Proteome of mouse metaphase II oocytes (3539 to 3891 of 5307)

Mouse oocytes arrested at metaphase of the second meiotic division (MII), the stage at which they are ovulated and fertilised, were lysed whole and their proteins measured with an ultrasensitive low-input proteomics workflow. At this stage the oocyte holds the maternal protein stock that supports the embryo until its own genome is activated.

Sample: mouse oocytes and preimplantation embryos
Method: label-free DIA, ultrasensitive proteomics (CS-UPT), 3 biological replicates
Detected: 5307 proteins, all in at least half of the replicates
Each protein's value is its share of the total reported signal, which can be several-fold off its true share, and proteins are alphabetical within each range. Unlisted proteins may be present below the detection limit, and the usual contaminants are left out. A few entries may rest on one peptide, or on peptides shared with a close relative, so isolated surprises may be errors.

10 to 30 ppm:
{"Gene name": "Aagab", "Protein name": "Alpha- and gamma-adaptin-binding protein p34"}
{"Gene name": "Aamdc", "Protein name": "Mth938 domain-containing protein"}
{"Gene name": "Aars2", "Protein name": "Alanine--tRNA ligase, mitochondrial"}
{"Gene name": "Aarsd1", "Protein name": "Alanyl-tRNA editing protein Aarsd1"}
{"Gene name": "Abl2", "Protein name": "Tyrosine-protein kinase ABL2"}
{"Gene name": "Acad8", "Protein name": "Isobutyryl-CoA dehydrogenase, mitochondrial"}
{"Gene name": "Acbd6", "Protein name": "Acyl-CoA-binding domain-containing protein 6"}
{"Gene name": "Acin1", "Protein name": "Apoptotic chromatin condensation inducer in the nucleus"}
{"Gene name": "Acsl3", "Protein name": "Fatty acid CoA ligase Acsl3"}
{"Gene name": "Adam17", "Protein name": "Disintegrin and metalloproteinase domain-containing protein 17"}
{"Gene name": "Agk", "Protein name": "Acylglycerol kinase, mitochondrial"}
{"Gene name": "Anapc1", "Protein name": "Anaphase-promoting complex subunit 1"}
{"Gene name": "Angel1", "Protein name": "Protein angel homolog 1"}
{"Gene name": "Ankle2", "Protein name": "Ankyrin repeat and LEM domain-containing protein 2"}
{"Gene name": "Ankrd28", "Protein name": "Serine/threonine-protein phosphatase 6 regulatory ankyrin repeat subunit A"}
{"Gene name": "Ap2a2", "Protein name": "AP-2 complex subunit alpha-2"}
{"Gene name": "Arfgap1", "Protein name": "ADP-ribosylation factor GTPase-activating protein 1"}
{"Gene name": "Arfgap2", "Protein name": "ADP-ribosylation factor GTPase-activating protein 2"}
{"Gene name": "Arhgap10", "Protein name": "Rho GTPase-activating protein 10"}
{"Gene name": "Arhgef39", "Protein name": "Rho guanine nucleotide exchange factor 39"}
{"Gene name": "Ass1", "Protein name": "Argininosuccinate synthase"}
{"Gene name": "Auh", "Protein name": "Methylglutaconyl-CoA hydratase, mitochondrial"}
{"Gene name": "Bax", "Protein name": "Apoptosis regulator BAX"}
{"Gene name": "Bcl2l11", "Protein name": "Bcl-2-like protein 11"}
{"Gene name": "Bik", "Protein name": "Bcl-2-interacting killer"}
{"Gene name": "Birc3", "Protein name": "Baculoviral IAP repeat-containing protein 3"}
{"Gene name": "Bloc1s5", "Protein name": "Biogenesis of lysosome-related organelles complex 1 subunit 5"}
{"Gene name": "Blvrb", "Protein name": "Flavin reductase (NADPH)"}
{"Gene name": "Bmal1", "Protein name": "Basic helix-loop-helix ARNT-like protein 1"}
{"Gene name": "Bora", "Protein name": "Protein aurora borealis"}
{"Gene name": "Brat1", "Protein name": "Integrator complex assembly factor BRAT1"}
{"Gene name": "Brca1", "Protein name": "Breast cancer type 1 susceptibility protein homolog"}
{"Gene name": "Brd8", "Protein name": "Bromodomain-containing protein 8"}
{"Gene name": "Capg", "Protein name": "Macrophage-capping protein"}
{"Gene name": "Caprin2", "Protein name": "Caprin-2"}
{"Gene name": "Casp2", "Protein name": "Caspase-2"}
{"Gene name": "Casp8", "Protein name": "Caspase-8"}
{"Gene name": "Cat", "Protein name": "Catalase"}
{"Gene name": "Ccdc14", "Protein name": "Coiled-coil domain-containing protein 14"}
{"Gene name": "Ccnb1", "Protein name": "G2/mitotic-specific cyclin-B1"}
{"Gene name": "Cd9", "Protein name": "CD9 antigen"}
{"Gene name": "Cdc5l", "Protein name": "Cell division cycle 5-like protein"}
{"Gene name": "Cdca3", "Protein name": "Cell division cycle-associated protein 3"}
{"Gene name": "Cdip1", "Protein name": "Cell death-inducing p53-target protein 1"}
{"Gene name": "Cep41", "Protein name": "Centrosomal protein of 41 kDa"}
{"Gene name": "Cgas", "Protein name": "Cyclic GMP-AMP synthase"}
{"Gene name": "Chaf1b", "Protein name": "Chromatin assembly factor 1 subunit B"}
{"Gene name": "Chn1", "Protein name": "N-chimaerin"}
{"Gene name": "Cldn15", "Protein name": "Claudin-15"}
{"Gene name": "Cldn4", "Protein name": "Claudin-4"}
{"Gene name": "Clptm1l", "Protein name": "Lipid scramblase CLPTM1L"}
{"Gene name": "Cmtm4", "Protein name": "CKLF-like MARVEL transmembrane domain-containing protein 4"}
{"Gene name": "Coa7", "Protein name": "Cytochrome c oxidase assembly factor 7"}
{"Gene name": "Col6a6", "Protein name": "Collagen alpha-6(VI) chain"}
{"Gene name": "Coq5", "Protein name": "2-methoxy-6-polyprenyl-1,4-benzoquinol methylase, mitochondrial"}
{"Gene name": "Cotl1", "Protein name": "Coactosin-like protein"}
{"Gene name": "Cox18", "Protein name": "Cytochrome c oxidase assembly protein COX18, mitochondrial"}
{"Gene name": "Cpa4", "Protein name": "Carboxypeptidase A4"}
{"Gene name": "Cpeb1", "Protein name": "Cytoplasmic polyadenylation element-binding protein 1"}
{"Gene name": "Cry1", "Protein name": "Cryptochrome-1"}
{"Gene name": "Csk", "Protein name": "Tyrosine-protein kinase CSK"}
{"Gene name": "Ctbp1", "Protein name": "C-terminal-binding protein 1"}
{"Gene name": "Ctsb", "Protein name": "Cathepsin B"}
{"Gene name": "Cuta", "Protein name": "Protein CutA"}
{"Gene name": "Cux1", "Protein name": "Homeobox protein cut-like 1"}
{"Gene name": "Cxadr", "Protein name": "Coxsackievirus and adenovirus receptor homolog"}
{"Gene name": "Cyth3", "Protein name": "Cytohesin-3"}
{"Gene name": "Dcaf6", "Protein name": "DDB1- and CUL4-associated factor 6"}
{"Gene name": "Dcaf7", "Protein name": "DDB1- and CUL4-associated factor 7"}
{"Gene name": "Dcbld2", "Protein name": "Discoidin, CUB and LCCL domain-containing protein 2"}
{"Gene name": "Dctn6", "Protein name": "Dynactin subunit 6"}
{"Gene name": "Ddx10", "Protein name": "Probable ATP-dependent RNA helicase DDX10"}
{"Gene name": "Ddx21", "Protein name": "Nucleolar RNA helicase 2"}
{"Gene name": "Ddx39a", "Protein name": "ATP-dependent RNA helicase DDX39A"}
{"Gene name": "Ddx59", "Protein name": "Probable ATP-dependent RNA helicase DDX59"}
{"Gene name": "Dennd10", "Protein name": "DENN domain-containing protein 10"}
{"Gene name": "Dennd3", "Protein name": "DENN domain-containing protein 3"}
{"Gene name": "Dgat1", "Protein name": "Diacylglycerol O-acyltransferase 1"}
{"Gene name": "Dhrs7b", "Protein name": "Dehydrogenase/reductase SDR family member 7B"}
{"Gene name": "Dnajb12", "Protein name": "DnaJ homolog subfamily B member 12"}
{"Gene name": "Dnajc21", "Protein name": "DnaJ homolog subfamily C member 21"}
{"Gene name": "Ech1", "Protein name": "Delta(3,5)-Delta(2,4)-dienoyl-CoA isomerase, mitochondrial"}
{"Gene name": "Ei24", "Protein name": "Etoposide-induced protein 2.4"}
{"Gene name": "Eif3k", "Protein name": "Eukaryotic translation initiation factor 3 subunit K"}
{"Gene name": "Eloa", "Protein name": "Elongin-A"}
{"Gene name": "Elp2", "Protein name": "Elongator complex protein 2"}
{"Gene name": "Elp3", "Protein name": "Elongator complex protein 3"}
{"Gene name": "Emd", "Protein name": "Emerin"}
{"Gene name": "Eml4", "Protein name": "Echinoderm microtubule-associated protein-like 4"}
{"Gene name": "Ensa", "Protein name": "Alpha-endosulfine"}
{"Gene name": "Eola1", "Protein name": "Protein EOLA1"}
{"Gene name": "Epb41", "Protein name": "Protein 4.1"}
{"Gene name": "Erich5", "Protein name": "Glutamate-rich protein 5"}
{"Gene name": "Exoc8", "Protein name": "Exocyst complex component 8"}
{"Gene name": "Fa2h", "Protein name": "Fatty acid 2-hydroxylase"}
{"Gene name": "Fam117b", "Protein name": "Protein FAM117B"}
{"Gene name": "Fam13c", "Protein name": "Protein FAM13C"}
{"Gene name": "Fam193a", "Protein name": "Protein FAM193A"}
{"Gene name": "Fam241b", "Protein name": "Protein FAM241B"}
{"Gene name": "Fam50a", "Protein name": "Protein FAM50A"}
{"Gene name": "Farp1", "Protein name": "FERM, ARHGEF and pleckstrin domain-containing protein 1"}
{"Gene name": "Fbxl4", "Protein name": "F-box/LRR-repeat protein 4"}
{"Gene name": "Fbxo11", "Protein name": "F-box only protein 11"}
{"Gene name": "Fdps", "Protein name": "Farnesyl pyrophosphate synthase"}
{"Gene name": "Fkbp15", "Protein name": "FK506-binding protein 15"}
{"Gene name": "Fkbp6", "Protein name": "Inactive peptidyl-prolyl cis-trans isomerase FKBP6"}
{"Gene name": "Foxk1", "Protein name": "Forkhead box protein K1"}
{"Gene name": "Frmd8", "Protein name": "FERM domain-containing protein 8"}
{"Gene name": "Fscn1", "Protein name": "Fascin"}
{"Gene name": "Gabarapl2", "Protein name": "Gamma-aminobutyric acid receptor-associated protein-like 2"}
{"Gene name": "Galk2", "Protein name": "N-acetylgalactosamine kinase"}
{"Gene name": "Galnt1", "Protein name": "Polypeptide N-acetylgalactosaminyltransferase 1"}
{"Gene name": "Gas2l3", "Protein name": "GAS2-like protein 3"}
{"Gene name": "Gdap1", "Protein name": "Ganglioside-induced differentiation-associated protein 1"}
{"Gene name": "Gdpgp1", "Protein name": "GDP-D-glucose phosphorylase 1"}
{"Gene name": "Gga1", "Protein name": "ADP-ribosylation factor-binding protein GGA1"}
{"Gene name": "Gigyf2", "Protein name": "GRB10-interacting GYF protein 2"}
{"Gene name": "Gimap6", "Protein name": "GTPase IMAP family member 6"}
{"Gene name": "Gja4", "Protein name": "Gap junction alpha-4 protein"}
{"Gene name": "Gldc", "Protein name": "Glycine dehydrogenase (decarboxylating), mitochondrial"}
{"Gene name": "Gmnn", "Protein name": "Geminin"}
{"Gene name": "Gnpat", "Protein name": "Dihydroxyacetone phosphate acyltransferase"}
{"Gene name": "Gnpnat1", "Protein name": "Glucosamine 6-phosphate N-acetyltransferase"}
{"Gene name": "Golm1", "Protein name": "Golgi membrane protein 1"}
{"Gene name": "Gpd1l", "Protein name": "Glycerol-3-phosphate dehydrogenase 1-like protein"}
{"Gene name": "Gpr180", "Protein name": "Integral membrane protein GPR180"}
{"Gene name": "Grsf1", "Protein name": "G-rich sequence factor 1"}
{"Gene name": "Gtf3c2", "Protein name": "General transcription factor 3C polypeptide 2"}
{"Gene name": "Gxylt1", "Protein name": "Glucoside xylosyltransferase 1"}
{"Gene name": "H3-5/H3-3a", "Protein name": "Histone H3.3C"}
{"Gene name": "Hdhd3", "Protein name": "Haloacid dehalogenase-like hydrolase domain-containing protein 3"}
{"Gene name": "Heatr6", "Protein name": "HEAT repeat-containing protein 6"}
{"Gene name": "Herpud2", "Protein name": "Homocysteine-responsive endoplasmic reticulum-resident ubiquitin-like domain member 2 protein"}
{"Gene name": "Hexd", "Protein name": "Hexosaminidase D"}
{"Gene name": "Hibch", "Protein name": "3-hydroxyisobutyryl-CoA hydrolase, mitochondrial"}
{"Gene name": "Hmgn5", "Protein name": "High mobility group nucleosome-binding domain-containing protein 5"}
{"Gene name": "Hprt1", "Protein name": "Hypoxanthine-guanine phosphoribosyltransferase"}
{"Gene name": "Hsf1", "Protein name": "Heat shock factor protein 1"}
{"Gene name": "Hyi", "Protein name": "Putative hydroxypyruvate isomerase"}
{"Gene name": "Icoslg", "Protein name": "ICOS ligand"}
{"Gene name": "Ik", "Protein name": "Protein Red"}
{"Gene name": "Impdh1", "Protein name": "Inosine-5'-monophosphate dehydrogenase 1"}
{"Gene name": "Incenp", "Protein name": "Inner centromere protein"}
{"Gene name": "Isoc2a", "Protein name": "Isochorismatase domain-containing protein 2A"}
{"Gene name": "Itfg1", "Protein name": "T-cell immunomodulatory protein"}
{"Gene name": "Iws1", "Protein name": "Protein IWS1 homolog"}
{"Gene name": "Kdm1a", "Protein name": "Lysine-specific histone demethylase 1A"}
{"Gene name": "Klhdc2", "Protein name": "Kelch domain-containing protein 2"}
{"Gene name": "Klhdc3", "Protein name": "Kelch domain-containing protein 3"}
{"Gene name": "Kras", "Protein name": "GTPase KRas"}
{"Gene name": "Krt19", "Protein name": "Keratin, type I cytoskeletal 19"}
{"Gene name": "Lama2", "Protein name": "Laminin subunit alpha-2"}
{"Gene name": "Laptm4b", "Protein name": "Lysosomal-associated transmembrane protein 4B"}
{"Gene name": "Lgalsl", "Protein name": "Galectin-related protein"}
{"Gene name": "Lin28a", "Protein name": "Protein lin-28 homolog A"}
{"Gene name": "Lonp2", "Protein name": "Lon protease homolog 2, peroxisomal"}
{"Gene name": "Lrrc17", "Protein name": "Leucine-rich repeat-containing protein 17"}
{"Gene name": "Lrrc42", "Protein name": "Leucine-rich repeat-containing protein 42"}
{"Gene name": "Lrrfip1", "Protein name": "Leucine-rich repeat flightless-interacting protein 1"}
{"Gene name": "Lsg1", "Protein name": "Large subunit GTPase 1 homolog"}
{"Gene name": "Luc7l", "Protein name": "Putative RNA-binding protein Luc7-like 1"}
{"Gene name": "Luc7l2", "Protein name": "Putative RNA-binding protein Luc7-like 2"}
{"Gene name": "Luzp1", "Protein name": "Leucine zipper protein 1"}
{"Gene name": "Macrod1", "Protein name": "ADP-ribose glycohydrolase MACROD1"}
{"Gene name": "Map1lc3b", "Protein name": "Microtubule-associated protein 1 light chain 3 beta"}
{"Gene name": "Map3k5", "Protein name": "Mitogen-activated protein kinase kinase kinase 5"}
{"Gene name": "Map4k2", "Protein name": "Mitogen-activated protein kinase kinase kinase kinase 2"}
{"Gene name": "Map4k4", "Protein name": "Mitogen-activated protein kinase kinase kinase kinase 4"}
{"Gene name": "Mapk8ip3", "Protein name": "C-Jun-amino-terminal kinase-interacting protein 3"}
{"Gene name": "Mcrs1", "Protein name": "Microspherule protein 1"}
{"Gene name": "Med1", "Protein name": "Mediator of RNA polymerase II transcription subunit 1"}
{"Gene name": "Med25", "Protein name": "Mediator of RNA polymerase II transcription subunit 25"}
{"Gene name": "Med4", "Protein name": "Mediator of RNA polymerase II transcription subunit 4"}
{"Gene name": "Mier2", "Protein name": "Mesoderm induction early response protein 2"}
{"Gene name": "Mmut", "Protein name": "Methylmalonyl-CoA mutase, mitochondrial"}
{"Gene name": "Mpdu1", "Protein name": "Mannose-P-dolichol utilization defect 1 protein"}
{"Gene name": "Mpi", "Protein name": "Mannose-6-phosphate isomerase"}
{"Gene name": "Mrpl15", "Protein name": "Large ribosomal subunit protein uL15m"}
{"Gene name": "Mrpl22", "Protein name": "Large ribosomal subunit protein uL22m"}
{"Gene name": "Mrpl3", "Protein name": "Large ribosomal subunit protein uL3m"}
{"Gene name": "Mrpl39", "Protein name": "Large ribosomal subunit protein mL39"}
{"Gene name": "Mrpl41", "Protein name": "Large ribosomal subunit protein mL41"}
{"Gene name": "Mrpl45", "Protein name": "Large ribosomal subunit protein mL45"}
{"Gene name": "Mrpl47", "Protein name": "Large ribosomal subunit protein uL29m"}
{"Gene name": "Mrpl55", "Protein name": "Large ribosomal subunit protein mL55"}
{"Gene name": "Mrps26", "Protein name": "Small ribosomal subunit protein mS26"}
{"Gene name": "Mrrf", "Protein name": "Ribosome-recycling factor, mitochondrial"}
{"Gene name": "Mta1", "Protein name": "Metastasis-associated protein MTA1"}
{"Gene name": "Mtcl2", "Protein name": "Microtubule cross-linking factor 2"}
{"Gene name": "Mtdh", "Protein name": "Protein LYRIC"}
{"Gene name": "Mtmr3", "Protein name": "Phosphatidylinositol-3,5-bisphosphate 3-phosphatase MTMR3"}
{"Gene name": "Mtnd1", "Protein name": "NADH-ubiquinone oxidoreductase chain 1"}
{"Gene name": "Naa40", "Protein name": "N-alpha-acetyltransferase 40"}
{"Gene name": "Nccrp1", "Protein name": "F-box only protein 50"}
{"Gene name": "Ndrg1", "Protein name": "Protein NDRG1"}
{"Gene name": "Ndufa1", "Protein name": "NADH dehydrogenase [ubiquinone] 1 alpha subcomplex subunit 1"}
{"Gene name": "Ndufaf3", "Protein name": "NADH dehydrogenase [ubiquinone] 1 alpha subcomplex assembly factor 3"}
{"Gene name": "Nek1", "Protein name": "Serine/threonine-protein kinase Nek1"}
{"Gene name": "Nfkbiz", "Protein name": "NF-kappa-B inhibitor zeta"}
{"Gene name": "Nhsl1", "Protein name": "NHS-like protein 1"}
{"Gene name": "Nlrp4c", "Protein name": "NACHT, LRR and PYD domains-containing protein 4C"}
{"Gene name": "Nol10", "Protein name": "Nucleolar protein 10"}
{"Gene name": "Npc2", "Protein name": "NPC intracellular cholesterol transporter 2"}
{"Gene name": "Nsd1", "Protein name": "Histone-lysine N-methyltransferase, H3 lysine-36 specific"}
{"Gene name": "Ntan1", "Protein name": "Protein N-terminal asparagine amidohydrolase"}
{"Gene name": "Nudt17", "Protein name": "m7GpppN-mRNA hydrolase NUDT17"}
{"Gene name": "Nudt21", "Protein name": "Cleavage and polyadenylation specificity factor subunit 5"}
{"Gene name": "Nudt3", "Protein name": "Diphosphoinositol polyphosphate phosphohydrolase 1"}
{"Gene name": "Oosp2", "Protein name": "Oocyte-secreted protein 2"}
{"Gene name": "Orc1", "Protein name": "Origin recognition complex subunit 1"}
{"Gene name": "Osbpl9", "Protein name": "Oxysterol-binding protein-related protein 9"}
{"Gene name": "Osgep", "Protein name": "tRNA N6-adenosine threonylcarbamoyltransferase"}
{"Gene name": "Pacs2", "Protein name": "Phosphofurin acidic cluster sorting protein 2"}
{"Gene name": "Pard6b", "Protein name": "Partitioning defective 6 homolog beta"}
{"Gene name": "Parn", "Protein name": "Poly(A)-specific ribonuclease PARN"}
{"Gene name": "Pcnt", "Protein name": "Pericentrin"}
{"Gene name": "Pcyt2", "Protein name": "Ethanolamine-phosphate cytidylyltransferase"}
{"Gene name": "Pdlim2", "Protein name": "PDZ and LIM domain protein 2"}
{"Gene name": "Pex16", "Protein name": "Peroxisomal membrane protein PEX16"}
{"Gene name": "Pfkfb1", "Protein name": "6-phosphofructo-2-kinase/fructose-2,6-bisphosphatase 1"}
{"Gene name": "Pgbd5", "Protein name": "PiggyBac transposable element-derived protein 5"}
{"Gene name": "Phf23", "Protein name": "PHD finger protein 23"}
{"Gene name": "Phf6", "Protein name": "PHD finger protein 6"}
{"Gene name": "Piwil2", "Protein name": "Piwi-like protein 2"}
{"Gene name": "Plekhf2", "Protein name": "Pleckstrin homology domain-containing family F member 2"}
{"Gene name": "Poc1a", "Protein name": "POC1 centriolar protein homolog A"}
{"Gene name": "Poglut1", "Protein name": "Protein O-glucosyltransferase 1"}
{"Gene name": "Pole2", "Protein name": "DNA polymerase epsilon subunit 2"}
{"Gene name": "Polr1f", "Protein name": "DNA-directed RNA polymerase I subunit RPA43"}
{"Gene name": "Ppfibp2", "Protein name": "Liprin-beta-2"}
{"Gene name": "Ppil2", "Protein name": "RING-type E3 ubiquitin-protein ligase PPIL2"}
{"Gene name": "Ppil4", "Protein name": "Peptidyl-prolyl cis-trans isomerase-like 4"}
{"Gene name": "Ppm1g", "Protein name": "Protein phosphatase 1G"}
{"Gene name": "Prkd1", "Protein name": "Serine/threonine-protein kinase D1"}
{"Gene name": "Pspc1", "Protein name": "Paraspeckle component 1"}
{"Gene name": "Pstk", "Protein name": "L-seryl-tRNA(Sec) kinase"}
{"Gene name": "Pstpip2", "Protein name": "Proline-serine-threonine phosphatase-interacting protein 2"}
{"Gene name": "Ptbp3", "Protein name": "Polypyrimidine tract-binding protein 3"}
{"Gene name": "Ptcd3", "Protein name": "Small ribosomal subunit protein mS39"}
{"Gene name": "Ptov1", "Protein name": "Prostate tumor-overexpressed gene 1 protein homolog"}
{"Gene name": "Pura", "Protein name": "Transcriptional activator protein Pur-alpha"}
{"Gene name": "Pycr2", "Protein name": "Pyrroline-5-carboxylate reductase 2"}
{"Gene name": "Q9CRC3", "Protein name": "UPF0235 protein C15orf40 homolog"}
{"Gene name": "Q9D9H8", "Protein name": "Mitochondrial protein C2orf69 homolog"}
{"Gene name": "Rab3il1", "Protein name": "Guanine nucleotide exchange factor for Rab-3A"}
{"Gene name": "Rab3ip", "Protein name": "Rab-3A-interacting protein"}
{"Gene name": "Rab9b", "Protein name": "Ras-related protein Rab-9B"}
{"Gene name": "Rabep1", "Protein name": "Rab GTPase-binding effector protein 1"}
{"Gene name": "Rad18", "Protein name": "E3 ubiquitin-protein ligase RAD18"}
{"Gene name": "Rad50", "Protein name": "DNA repair protein RAD50"}
{"Gene name": "Rbm12b2", "Protein name": "RNA-binding protein 12B-B"}
{"Gene name": "Rbm22", "Protein name": "Pre-mRNA-splicing factor RBM22"}
{"Gene name": "Rfc1", "Protein name": "Replication factor C subunit 1"}
{"Gene name": "Rfng", "Protein name": "Beta-1,3-N-acetylglucosaminyltransferase radical fringe"}
{"Gene name": "Rint1", "Protein name": "RAD50-interacting protein 1"}
{"Gene name": "Rlim", "Protein name": "E3 ubiquitin-protein ligase RLIM"}
{"Gene name": "Rnf146", "Protein name": "E3 ubiquitin-protein ligase RNF146"}
{"Gene name": "Rnf20", "Protein name": "E3 ubiquitin-protein ligase BRE1A"}
{"Gene name": "Rnf214", "Protein name": "RING finger protein 214"}
{"Gene name": "Rnf216", "Protein name": "E3 ubiquitin-protein ligase RNF216"}
{"Gene name": "Rnls", "Protein name": "Renalase"}
{"Gene name": "Rprd1a", "Protein name": "Regulation of nuclear pre-mRNA domain-containing protein 1A"}
{"Gene name": "Rps6kb1", "Protein name": "Ribosomal protein S6 kinase beta-1"}
{"Gene name": "Rsu1", "Protein name": "Ras suppressor protein 1"}
{"Gene name": "Sbf1", "Protein name": "Myotubularin-related protein 5"}
{"Gene name": "Scaf4", "Protein name": "SR-related and CTD-associated factor 4"}
{"Gene name": "Scmh1", "Protein name": "Polycomb protein SCMH1"}
{"Gene name": "Sec61g", "Protein name": "Protein transport protein Sec61 subunit gamma"}
{"Gene name": "Secisbp2l", "Protein name": "Selenocysteine insertion sequence-binding protein 2-like"}
{"Gene name": "Selenoi", "Protein name": "Ethanolaminephosphotransferase 1"}
{"Gene name": "Serf2", "Protein name": "Small EDRK-rich factor 2"}
{"Gene name": "Setd3", "Protein name": "Actin-histidine N-methyltransferase"}
{"Gene name": "Sgo2a", "Protein name": "Shugoshin 2A"}
{"Gene name": "Sh2d3c", "Protein name": "SH2 domain-containing protein 3C"}
{"Gene name": "Sin3b", "Protein name": "Paired amphipathic helix protein Sin3b"}
{"Gene name": "Slc11a2", "Protein name": "Natural resistance-associated macrophage protein 2"}
{"Gene name": "Slc25a25", "Protein name": "Mitochondrial adenyl nucleotide antiporter SLC25A25"}
{"Gene name": "Slc2a1", "Protein name": "Solute carrier family 2, facilitated glucose transporter member 1"}
{"Gene name": "Slc35a3", "Protein name": "UDP-N-acetylglucosamine transporter"}
{"Gene name": "Slc39a7", "Protein name": "Zinc transporter SLC39A7"}
{"Gene name": "Slc7a2", "Protein name": "Cationic amino acid transporter 2"}
{"Gene name": "Slc9a3", "Protein name": "Sodium/hydrogen exchanger 3"}
{"Gene name": "Slirp", "Protein name": "SRA stem-loop-interacting RNA-binding protein, mitochondrial"}
{"Gene name": "Smpd1", "Protein name": "Sphingomyelin phosphodiesterase"}
{"Gene name": "Snrnp27", "Protein name": "U4/U6.U5 small nuclear ribonucleoprotein 27 kDa protein"}
{"Gene name": "Snw1", "Protein name": "SNW domain-containing protein 1"}
{"Gene name": "Snx4", "Protein name": "Sorting nexin-4"}
{"Gene name": "Son", "Protein name": "Protein SON"}
{"Gene name": "Spindoc", "Protein name": "Spindlin interactor and repressor of chromatin-binding protein"}
{"Gene name": "Spint2", "Protein name": "Kunitz-type protease inhibitor 2"}
{"Gene name": "Ss18", "Protein name": "Protein SSXT"}
{"Gene name": "Stag2", "Protein name": "Cohesin subunit SA-2"}
{"Gene name": "Stim1", "Protein name": "Stromal interaction molecule 1"}
{"Gene name": "Stk35", "Protein name": "Serine/threonine-protein kinase 35"}
{"Gene name": "Stx4", "Protein name": "Syntaxin-4"}
{"Gene name": "Supt4h1a/Supt4h1b", "Protein name": "Transcription elongation factor SPT4-A"}
{"Gene name": "Taf8", "Protein name": "Transcription initiation factor TFIID subunit 8"}
{"Gene name": "Tbc1d13", "Protein name": "TBC1 domain family member 13"}
{"Gene name": "Tbl3", "Protein name": "Transducin beta-like protein 3"}
{"Gene name": "Tdrd12", "Protein name": "Putative ATP-dependent RNA helicase TDRD12"}
{"Gene name": "Tex19.2", "Protein name": "Testis-expressed protein 19.2"}
{"Gene name": "Tex30", "Protein name": "Testis-expressed protein 30"}
{"Gene name": "Tfe3", "Protein name": "Transcription factor E3"}
{"Gene name": "Them4", "Protein name": "Acyl-coenzyme A thioesterase THEM4"}
{"Gene name": "Thyn1", "Protein name": "Thymocyte nuclear protein 1"}
{"Gene name": "Ticrr", "Protein name": "Treslin"}
{"Gene name": "Tipin", "Protein name": "TIMELESS-interacting protein"}
{"Gene name": "Tjap1", "Protein name": "Tight junction-associated protein 1"}
{"Gene name": "Tm9sf1", "Protein name": "Transmembrane 9 superfamily member 1"}
{"Gene name": "Tmbim1", "Protein name": "Protein lifeguard 3"}
{"Gene name": "Tmcc3", "Protein name": "Transmembrane and coiled-coil domain protein 3"}
{"Gene name": "Tmed1", "Protein name": "Transmembrane emp24 domain-containing protein 1"}
{"Gene name": "Tmem263", "Protein name": "Transmembrane protein 263"}
{"Gene name": "Tmem33", "Protein name": "Transmembrane protein 33"}
{"Gene name": "Tmem72", "Protein name": "Transmembrane protein 72"}
{"Gene name": "Tmtc4", "Protein name": "Protein O-mannosyl-transferase TMTC4"}
{"Gene name": "Tmub1", "Protein name": "Transmembrane and ubiquitin-like domain-containing protein 1"}
{"Gene name": "Tmx3", "Protein name": "Protein disulfide-isomerase TMX3"}
{"Gene name": "Tnip1", "Protein name": "TNFAIP3-interacting protein 1"}
{"Gene name": "Tprn", "Protein name": "Taperin"}
{"Gene name": "Tram1", "Protein name": "Translocating chain-associated membrane protein 1"}
{"Gene name": "Trim36", "Protein name": "E3 ubiquitin-protein ligase Trim36"}
{"Gene name": "Trmt5", "Protein name": "tRNA (guanine(37)-N(1))-methyltransferase"}
{"Gene name": "Tsc22d1", "Protein name": "TSC22 domain family protein 1"}
{"Gene name": "Tsc22d4", "Protein name": "TSC22 domain family protein 4"}
{"Gene name": "Tsr2", "Protein name": "Pre-rRNA-processing protein TSR2 homolog"}
{"Gene name": "Ttc39c", "Protein name": "Tetratricopeptide repeat protein 39C"}
{"Gene name": "Tut1", "Protein name": "Speckle targeted PIP5K1A-regulated poly(A) polymerase"}
{"Gene name": "Txndc11", "Protein name": "Thioredoxin domain-containing protein 11"}
{"Gene name": "Ube2j2", "Protein name": "Ubiquitin-conjugating enzyme E2 J2"}
{"Gene name": "Ubqln4", "Protein name": "Ubiquilin-4"}
{"Gene name": "Ubxn2b", "Protein name": "UBX domain-containing protein 2B"}
{"Gene name": "Unk", "Protein name": "RING finger protein unkempt homolog"}
{"Gene name": "Usp10", "Protein name": "Ubiquitin carboxyl-terminal hydrolase 10"}
{"Gene name": "Usp24", "Protein name": "Ubiquitin carboxyl-terminal hydrolase 24"}
{"Gene name": "Usp36", "Protein name": "Ubiquitin carboxyl-terminal hydrolase 36"}
{"Gene name": "Vmp1", "Protein name": "Vacuole membrane protein 1"}
{"Gene name": "Vps25", "Protein name": "Vacuolar protein-sorting-associated protein 25"}
{"Gene name": "Vps39", "Protein name": "Vam6/Vps39-like protein"}
{"Gene name": "Wdr44", "Protein name": "WD repeat-containing protein 44"}
{"Gene name": "Wdr75", "Protein name": "WD repeat-containing protein 75"}
{"Gene name": "Wdr91", "Protein name": "WD repeat-containing protein 91"}
{"Gene name": "Xab2", "Protein name": "Pre-mRNA-splicing factor SYF1"}
{"Gene name": "Xpnpep3", "Protein name": "Xaa-Pro aminopeptidase 3"}
{"Gene name": "Xpo4", "Protein name": "Exportin-4"}
{"Gene name": "Yif1b", "Protein name": "Protein YIF1B"}
{"Gene name": "Zbtb11", "Protein name": "Zinc finger and BTB domain-containing protein 11"}
{"Gene name": "Zc3h4", "Protein name": "Zinc finger CCCH domain-containing protein 4"}
{"Gene name": "Zdhhc20", "Protein name": "Palmitoyltransferase ZDHHC20"}
{"Gene name": "Zmat2", "Protein name": "Zinc finger matrin-type protein 2"}
{"Gene name": "Znf296", "Protein name": "Zinc finger protein 296"}
{"Gene name": "Znfx1", "Protein name": "NFX1-type zinc finger-containing protein 1"}
{"Gene name": "Zzef1", "Protein name": "Zinc finger ZZ-type and EF-hand domain-containing protein 1"}